Title: Cyclo(leucyl-prolyl)

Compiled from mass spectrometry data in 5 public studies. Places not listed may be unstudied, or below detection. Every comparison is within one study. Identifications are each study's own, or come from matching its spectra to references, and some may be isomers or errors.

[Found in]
- blood plasma (Homo sapiens)	2 studies
- blood serum (Homo sapiens)	1 study
- cerebrospinal fluid (Homo sapiens)	1 study
- cecum (Mus musculus)	1 study
- blood plasma (Rattus norvegicus)	1 study